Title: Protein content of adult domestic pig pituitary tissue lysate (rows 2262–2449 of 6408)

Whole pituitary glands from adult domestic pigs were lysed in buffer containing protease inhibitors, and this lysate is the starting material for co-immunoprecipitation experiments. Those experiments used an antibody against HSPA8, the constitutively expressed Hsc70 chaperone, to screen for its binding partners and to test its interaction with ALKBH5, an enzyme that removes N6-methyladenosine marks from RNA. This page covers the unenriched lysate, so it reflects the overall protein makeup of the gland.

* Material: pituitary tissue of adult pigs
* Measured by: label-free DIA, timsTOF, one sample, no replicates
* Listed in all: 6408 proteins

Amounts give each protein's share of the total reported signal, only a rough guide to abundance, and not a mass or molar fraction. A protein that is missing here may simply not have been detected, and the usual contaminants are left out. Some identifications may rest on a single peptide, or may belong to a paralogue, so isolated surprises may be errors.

Testis-expressed protein 264 isoform X2 (A0A480MEY5): 62 ppm; Conserved oligomeric Golgi complex subunit 3 (COG3) [A0A286ZXR7]: 62 ppm; Tubulin-specific chaperone E (A0A480SMI6): 62 ppm; Phosphoribosyl pyrophosphate synthetase associated protein 1 (PRPSAP1) [A0A287A1P5]: 62 ppm; Ubiquitin carboxyl-terminal hydrolase (USP11) [A0A8D0MT46]: 62 ppm; Secretogranin-3 (SCG3) [A0A287AKS6]: 62 ppm; Protein DDI1 homolog 2 (A0A480JRZ1): 62 ppm; Ribonuclease P protein subunit p30 (RPP30) [A0A5G2QIB1]: 62 ppm; Contactin 3 (CNTN3) [A0A8D1AK74]: 62 ppm; Serine/arginine repetitive matrix 2 (SRRM2) [A0A287ADD0]: 62 ppm; non-specific serine/threonine protein kinase (DCLK2) [A0A286ZZZ6]: 62 ppm; Conserved oligomeric Golgi complex subunit 2 (A0A480K7Y8): 62 ppm; VPS35 endosomal protein-sorting factor-like (A0A480QZ41): 62 ppm; Maestro heat like repeat family member 1 (MROH1) [A0A287BD47]: 62 ppm; Pyrroline-5-carboxylate reductase (PYCR2) [A0A4X1T9C4]: 62 ppm; Vesicle transport protein USE1 (USE1) [A0A4X1UGC1]: 62 ppm; Trafficking protein particle complex subunit 12 (A0A4X1UEM4): 62 ppm; Proliferating cell nuclear antigen (A0A4X1UCE6): 62 ppm; Transmembrane protein 33 (TMEM33) [A0A4X1UR13]: 62 ppm; Poly(A) polymerase (PAPOLA) [A0A0B8S036]: 62 ppm; Galactocerebrosidase (GALC) [A0A4X1T024]: 62 ppm; Lipase maturation factor (LMF2) [A0A287BK80]: 62 ppm; Rho guanine nucleotide exchange factor 16 (ARHGEF16) [A0A4X1W338]: 62 ppm; Ran GTPase activating protein 1 (RANGAP1) [A0A4X1VX13]: 62 ppm.
Caspase-3 (CASP3) [A0A0B8RTV8]: 62 ppm; Ig-like domain-containing protein (A0A4X1SR94): 62 ppm; Protein adenylyltransferase FICD (FICD) [A0A0B8RVW7]: 62 ppm; Proteasome assembly chaperone 2 (PSMG2) [A0A286ZXX4]: 62 ppm; Manganese-transporting ATPase 13A1 (A0A480Y273): 62 ppm; Protein farnesyltransferase subunit beta (FNTB) [A0A4X1UDZ1]: 62 ppm; Serpin peptidase inhibitor, clade B (ovalbumin), member 9 (SERPINB9) [A0A287BN92]: 62 ppm; Nuclear cap binding protein subunit 1 (NCBP1) [A0A4X1U7S9]: 62 ppm; Glyceraldehyde-3-phosphate dehydrogenase (GAPDH) [G3CKJ2]: 62 ppm; 3-hydroxyisobutyrate dehydrogenase, mitochondrial (HIBADH) [A0A0B8S072]: 62 ppm; Secretory carrier-associated membrane protein (SCAMP3) [A0A4X1W036]: 62 ppm; Gamma-glutamylcyclotransferase (GGCT) [A0A4X1T868]: 62 ppm; WW domain binding protein 11 (WBP11) [A0A0B8RS58]: 62 ppm; Cilia- and flagella-associated protein 36 (CFAP36) [A0A4X1WBS2]: 61 ppm; Nucleosome assembly protein 1 like 1 (NAP1L1) [A0A8D1IYA1]: 61 ppm; EBP cholestenol delta-isomerase (EBP) [A0A8D0UAL8]: 61 ppm; CKLF like MARVEL transmembrane domain containing 6 (CMTM6) [A0A287AG50]: 61 ppm; Microsomal glutathione S-transferase 3 (MGST3) [A0A8D0ITP4]: 61 ppm; Acyl-CoA dehydrogenase family member 10 isoform X1 (A0A480PSV8): 61 ppm; Coiled-coil domain-containing protein 93 (CCDC93) [A0A287ATN9]: 61 ppm; leucine--tRNA ligase (A0A8D0RZW0): 61 ppm; Dickkopf WNT signaling pathway inhibitor 3 (DKK3) [A0A4X1TMF2]: 61 ppm; Nuclear receptor coactivator 7 (NCOA7) [A0A5K1U8K2]: 61 ppm; VPS50 subunit of EARP/GARPII complex (VPS50) [A0A4X1TYZ3]: 61 ppm.
RAB GTPase activating protein 1 (RABGAP1) [A0A0B8RTB3]: 61 ppm; Vitamin K-dependent protein S (PROS1) [A0A287A6Q0]: 61 ppm; Armadillo like helical domain containing 3 (ARMH3) [A0A4X1TW20]: 61 ppm; Golgi transport 1B (GOLT1B) [A0A8D0SZX4]: 61 ppm; Ras homolog, mTORC1 binding (RHEB) [A0A287A6X6]: 61 ppm; Cytoplasmic protein (NCK1) [A0A8D0JHP8]: 61 ppm; DnaJ heat shock protein family (Hsp40) member B1 (DNAJB1) [A0A4X1V366]: 61 ppm; Endoplasmic reticulum lectin (OS9) [A0A287A8P0]: 61 ppm; Tyrosine-protein phosphatase non-receptor type (PTPN6) [A0A4X1UZH9]: 61 ppm; LSM6 homolog, U6 small nuclear RNA and mRNA degradation associated (LSM6) [A0A8W4FJI1]: 61 ppm; Catechol O-methyltransferase (A0A8D0TDA2): 61 ppm; RING-type E3 ubiquitin transferase (A0A8D0V7X5): 61 ppm; Beta-2-syntrophin (A0A480V8D3): 61 ppm; Myosin IB (MYO1B) [A0A4X1T0K4]: 60 ppm; HECT-type E3 ubiquitin transferase (A0A4X1TXP0): 60 ppm; Microtubule-actin cross-linking factor 1 isoform X28 (A0A480L6S0): 60 ppm; CTAGE family member 5 isoform 1 (A0A480K2X8): 60 ppm; Conserved oligomeric Golgi complex subunit 6 (COG6) [A0A286ZL68]: 60 ppm; DNA replication licensing factor MCM2 (MCM2) [A0A4X1TY86]: 60 ppm; Protein Hook homolog 3 (A0A480IM90): 60 ppm; Protein phosphatase 6 regulatory subunit 3 (PPP6R3) [A0A287AJG5]: 60 ppm; Osteopetrosis-associated transmembrane protein 1 (A0A480K826): 60 ppm; Transmembrane protein 9 (TMEM9) [A0A287A166]: 60 ppm; protein-tyrosine-phosphatase (PTPRM) [A0A286ZMK5]: 60 ppm.
alpha-1,2-Mannosidase (A0A480HH80): 60 ppm; FMR1 autosomal homolog 2 (FXR2) [A0A8D0T8X5]: 60 ppm; Ribonucleoside-diphosphate reductase (A0A480K0X2): 60 ppm; Ig-like domain-containing protein (LOC100513601) [A0A8W4FKP8]: 60 ppm; Crooked neck pre-mRNA splicing factor 1 (CRNKL1) [A0A287AHU4]: 60 ppm; non-specific serine/threonine protein kinase (STK24) [A0A287B0C4]: 60 ppm; Serine/threonine-protein phosphatase PGAM5, mitochondrial (PGAM5) [A0A286ZVG1]: 60 ppm; IF rod domain-containing protein (A0A8D0PN17): 60 ppm; Polypeptide N-acetylgalactosaminyltransferase (A0A480SWC4): 60 ppm; Transmembrane protein 87A (TMEM87A) [A0A287B758]: 60 ppm; RAB39B, member RAS oncogene family (RAB39B) [A0A4X1TA44]: 60 ppm; Conserved oligomeric Golgi complex subunit 4 (COG4) [A0A480V3B9]: 60 ppm; Focal adhesion kinase 1 (PTK2) [A0A287AJL8]: 60 ppm; SWI/SNF related, matrix associated, actin dependent regulator of chromatin, subfamily a, member 5 (SMARCA5) [A0A4X1VHH1]: 60 ppm; Mitofusin 2 (MFN2) [A0A287BLE2]: 60 ppm; Ubiquitin-like domain-containing protein (A0A8D1DZQ1): 60 ppm; sphingomyelin phosphodiesterase (A0A4X1V7X9): 60 ppm; Cytochrome b5 reductase 1 (CYB5R1) [A0A286ZXF1]: 60 ppm; Derlin (DERL1) [A0A0B8RZM1]: 60 ppm; Sialidase-1 (NEU1) [A0A5G2RH94]: 60 ppm; Dystroglycan 1 (DAG1) [A0A0B8S096]: 60 ppm; Zinc finger protein 70 (ZNF70) [A0A480UGK6]: 60 ppm; RNA-binding protein 10 isoform X3 (A0A480YV56): 59 ppm; Ubiquitin-fold modifier-conjugating enzyme 1 (UFC1) [A0A4X1VSC7]: 59 ppm.
DENN domain containing 4C (DENND4C) [A0A286ZPQ4]: 59 ppm; DENN domain containing 10 (DENND10) [A0A286ZJN7]: 59 ppm; LPS-responsive vesicle trafficking, beach and anchor containing (LRBA) [A0A0B8RTI4]: 59 ppm; Eukaryotic translation initiation factor 5A (EIF5A) [A0A286ZK63]: 59 ppm; FMRP translational regulator 1 (FMR1) [A0A4X1SVB5]: 59 ppm; Nuclear pore complex protein Nup205 (NUP205) [A0A0B8RZB4]: 59 ppm; SMEK homolog 1 (PPP4R3A) [A0A4X1SQV3]: 59 ppm; Angiopoietin 1 (ANGPT1) [A0A4X1TH61]: 59 ppm; Archaemetzincin-1 isoform 1 (A0A480K7J2): 59 ppm; phosphorylase kinase (PHKG2) [A0A4X1TMH6]: 59 ppm; Cell division protein kinase 5 (CDK5) [A0A8D1YQU7]: 59 ppm; Actin-related protein 2/3 complex subunit 5 (ARPC5) [A0A4X1TX88]: 59 ppm; Dystonin (DST) [A0A8D0YC84]: 59 ppm; Secernin-3 isoform X1 (A0A480TM46): 59 ppm; Beta-2-microglobulin (B2M) [A0A287B7B9]: 59 ppm; Stomatin like 2 (STOML2) [A0A4X1W169]: 59 ppm; Cell cycle control protein (TMEM30B) [A0A4X1WCS0]: 59 ppm; CXADR Ig-like cell adhesion molecule (CXADR) [A0A286ZRH9]: 59 ppm; long-chain-fatty-acid--CoA ligase (A0A481C544): 59 ppm; Polypeptide N-acetylgalactosaminyltransferase (A0A8D0RIJ4): 59 ppm; N-alpha-acetyltransferase 16, NatA auxiliary subunit (NAA16) [A0A4X1VAJ9]: 59 ppm; D-aminoacyl-tRNA deacylase (DTD1) [A0A4X1V0N3]: 59 ppm; ubiquitinyl hydrolase 1 (OTUD4) [A0A4X1VKG6]: 59 ppm; Transmembrane protein 230 (TMEM230) [A0A4X1UC59]: 59 ppm.
phosphoribosylformylglycinamidine synthase (PFAS) [A0A8D0N0D2]: 59 ppm; SH3 domain binding glutamate rich protein (SH3BGR) [A0A286ZM34]: 59 ppm; RELA proto-oncogene, NF-kB subunit (RELA) [A0A286ZJ10]: 58 ppm; Hyaluronidase-3 (A0A480XR39): 58 ppm; Signal transducer and activator of transcription (STAT5B) [A0A287AYI3]: 58 ppm; Ubiquitin conjugating enzyme E2 E3 (UBE2E3) [A0A4X1U1F6]: 58 ppm; E3 ubiquitin protein ligase (A0A480W0F4): 58 ppm; non-specific serine/threonine protein kinase (TAOK2) [A0A480PWU0]: 58 ppm; Collagen alpha-1(XVIII) chain isoform 2 preproprotein (A0A480HNU1): 58 ppm; ERO1-like protein beta (A0A481CVM7): 58 ppm; Programmed cell death 6-interacting protein isoform 1 (A0A480PJS3): 58 ppm; Protein activator of interferon induced protein kinase EIF2AK2 (PRKRA) [A0A287A5I9]: 58 ppm; Sulfhydryl oxidase (QSOX2) [A0A287AR56]: 58 ppm; TIP41-like protein (TIPRL) [A0A4X1V409]: 58 ppm; Cytochrome c oxidase subunit 1 (COX1) [A0A076ED98]: 58 ppm; E3 ubiquitin-protein ligase (HECTD1) [A0A4X1T1L2]: 58 ppm; PDS5 cohesin associated factor A (PDS5A) [A0A287BMZ8]: 58 ppm; Vacuole membrane protein 1 (VMP1) [A0A287A7R3]: 58 ppm; Fibronectin type-III domain-containing protein (A0A4X1VV11): 58 ppm; Uncharacterized protein (A0A4X1V8V1): 58 ppm; Splicing factor 3a subunit 3 (SF3A3) [A0A4X1VVS7]: 58 ppm; EPM2A interacting protein 1 (EPM2AIP1) [A0A4X1U2E1]: 58 ppm; 60S ribosomal protein L36a (A0A480VR37): 58 ppm; Alpha-mannosidase (MAN2A2) [A0A287ACZ4]: 58 ppm.
Choline transporter-like protein (SLC44A2) [A0A286ZK56]: 58 ppm; Exocyst complex component 7 (EXOC7) [A0A287A9P7]: 58 ppm; Cullin-7 isoform X6 (A0A480KJU2): 58 ppm; Golgi phosphoprotein 3 (LOC110257335) [A0A4X1TG17]: 58 ppm; Ig-like domain-containing protein (A0A075B7I6): 58 ppm; Proteasome assembly chaperone 3 (PSMG3) [A0A8D1CQL8]: 58 ppm; Phosphatidylinositol 5-phosphate 4-kinase type-2 gamma (PIP4K2C) [A0A0B8RVL7]: 58 ppm; Complement component C6 (A0SEH0): 58 ppm; EGF like repeats and discoidin domains 3 (EDIL3) [A0A8D0HYM5]: 58 ppm; Interferon regulatory factor 2-binding protein-like (A0A480TTF6): 58 ppm; Phosphoinositide phospholipase C (A0A480F1A1): 58 ppm; Vitamin K-dependent protein C (PROC) [A0A4X1SLH7]: 58 ppm; GPI transamidase component PIG-T isoform 1 (A0A480WTG5): 58 ppm; ATCAY kinesin light chain interacting caytaxin (ATCAY) [A0A4X1VS63]: 58 ppm; Parathymosin (PTMS) [A0A287B883]: 57 ppm; G protein-coupled receptor kinase (A0A480V9R3): 57 ppm; Protein FAM98C isoform 1 (A0A480VJL8): 57 ppm; DNA-directed RNA polymerase subunit (POLR3A) [A0A4X1SJU1]: 57 ppm; Protein phosphatase 6 regulatory subunit 2 (PPP6R2) [A0A286ZKZ5]: 57 ppm; 3-oxoacyl-[acyl-carrier-protein] synthase, mitochondrial (OXSM) [A0A4X1UL61]: 57 ppm; Hepatoma-derived growth factor-related protein 2 (HDGFL2) [A0A8D1EHK0]: 57 ppm; N-alpha-acetyltransferase 50 (NAA50) [A0A287ACR8]: 57 ppm; GTPase, IMAP family member 4 (GIMAP4) [A0A4X1UZ47]: 57 ppm; DnaJ heat shock protein family (Hsp40) member A3 (DNAJA3) [A0A4X1VMD0]: 57 ppm.
Growth factor receptor bound protein 2 (GRB2) [A0A8D1NZZ8]: 57 ppm; Complement C8 gamma chain (C8G) [A0A4X1SD36]: 57 ppm; Arachidonate 15-lipoxygenase (ALOX15) [A0A2C9F3G7]: 57 ppm; Cholinephosphotransferase 1 (CHPT1) [A0A287B7T8]: 57 ppm; COP9 signalosome complex subunit 6 (COPS6) [A0A287AB66]: 57 ppm; ATP-dependent Clp protease proteolytic subunit (CLPP) [A0A286ZRL1]: 57 ppm; Vesicle trafficking 1 (VTA1) [A0A287AY26]: 57 ppm; Importin-9 (A0A287A765): 57 ppm; Ubiquinol-cytochrome c reductase complex chaperone (UQCC) [A0A4X1T9K7]: 57 ppm; Exocyst complex component 5 (A0A480YSZ8): 57 ppm; mitogen-activated protein kinase kinase (MAP2K6) [A0A4X1SM67]: 57 ppm; RNA binding motif protein 39 (RBM39) [A0A287BAQ0]: 57 ppm; Interleukin 1 receptor accessory protein (IL1RAP) [A0A0B8RVT3]: 57 ppm; Amidohydrolase-related domain-containing protein (DPYSL5) [A0A8D0N616]: 57 ppm; Intersectin-1 (A0A8D0QRG5): 57 ppm; Eukaryotic translation initiation factor 4E (EIF4E) [A0A4X1UC72]: 57 ppm; Histone H3 (H3C14) [A0A286ZJQ0]: 57 ppm; [Pyruvate dehydrogenase [acetyl-transferring]]-phosphatase 1, mitochondrial (PDP1) [A0A287A5F9]: 56 ppm; RUN domain-containing protein 3A (A0A480R322): 56 ppm; Integral membrane protein 2 (A0A480V4R2): 56 ppm.